Title: Polar metabolites in human K562 cells after four days in low-folate medium

Human K562 erythroleukaemia cells were grown for four days in 100 nM folic acid and compared with cells kept in 2,000 nM folic acid, with all cultures harvested on the same day. Folate carries one-carbon units for de novo purine synthesis and for thymidylate synthase, which methylates dUMP to dTMP using 5,10-methylene-tetrahydrofolate.

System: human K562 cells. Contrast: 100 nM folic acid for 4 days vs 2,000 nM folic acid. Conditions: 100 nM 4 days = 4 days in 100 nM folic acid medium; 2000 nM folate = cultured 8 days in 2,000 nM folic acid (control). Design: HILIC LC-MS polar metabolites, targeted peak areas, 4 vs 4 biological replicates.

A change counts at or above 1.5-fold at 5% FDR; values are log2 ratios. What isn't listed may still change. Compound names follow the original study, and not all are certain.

Of 113 compounds tested, 17 were higher and 16 lower in “100 nM 4 days” than in “2000 nM folate”.

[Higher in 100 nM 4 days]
dUMP: +4.6, 4/4 agree; Glycineamide ribonucleotide: +3.4, 4/4 agree; Phosphoethanolamine: +2.8, 4/4 agree; Ribose 1-phosphate: +2.6, 4/4 agree; AICAR: +2.3, 4/4 agree; CAR 5:0: +1.4, 4/4 agree; N-Acetylaspartic acid: +1.3, 4/4 agree; Creatine: +1.3, 4/4 agree; Betaine: +1.3, 4/4 agree; Phosphocreatine: +1.2, 4/4 agree; cis-Aconitic acid: +0.9, 4/4 agree; Aspartic acid: +0.8, 4/4 agree; Citric acid: +0.7, 4/4 agree; beta-Alanine: +0.7, 4/4 agree; Fructose 1,6-bisphosphate: +0.7, 4/4 agree; myo-Inositol: +0.6, 4/4 agree; Phosphoserine: +0.6, 4/4 agree.

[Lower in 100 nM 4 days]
Lactic acid: -1.8, 4/4 agree; N-Acetylserine: -1.8, 4/4 agree; Phosphocholine: -1.7, 4/4 agree; Dihydroxyacetone phosphate: -1.6, 4/4 agree; Glycerophosphocholine: -1.5, 4/4 agree; dATP: -1.4, 4/4 agree; CAR 4:0: -1.3, 4/4 agree; UMP: -1.3, 4/4 agree; 6-Phosphogluconic acid: -1.2, 4/4 agree; N-Acetylglutamine: -1.0, 4/4 agree; ATP: -0.9, 4/4 agree; 3-Methyl-2-oxopentanoic acid: -0.9, 4/4 agree; 5'-Methylthioadenosine: -0.8, 4/4 agree; CDP: -0.7, 4/4 agree; ADP: -0.7, 4/4 agree; Pantothenic acid: -0.6, 4/4 agree.

dUMP shows the largest rise, as expected when thymidylate synthase lacks its folate cofactor. GAR and AICAR, the substrates of the folate-dependent purine synthesis steps, also accumulate, while ATP and dATP fall. Phosphoethanolamine rises and phosphocholine falls, a shift in choline and ethanolamine phospholipid precursors.